ZEAMMB73_Zm00001d031621 (5'-methylthioadenosine/S-adenosylhomocysteine nucleosidase 2) in Zea mays

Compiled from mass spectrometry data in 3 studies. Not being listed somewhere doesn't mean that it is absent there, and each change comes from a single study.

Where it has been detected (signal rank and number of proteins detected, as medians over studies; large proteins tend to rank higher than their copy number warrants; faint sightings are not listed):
- root  #180 of 980 (2 studies, 81 to 280)
- leaf  #650 of 1500 (1 study)

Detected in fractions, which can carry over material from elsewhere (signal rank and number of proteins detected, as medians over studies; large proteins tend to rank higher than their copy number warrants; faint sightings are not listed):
- root, soluble fraction  #170 of 1100 (1 study)

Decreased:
- leaves of popcorn maize seedlings of the osmotic-tolerant inbred line 1824-2; PEG osmotic stress vs control in tolerant line: 2.9x (n=3)
- leaves of popcorn maize seedlings of the osmotic-sensitive inbred line 1877-3; PEG osmotic stress vs control in sensitive line: 2.6x (n=3)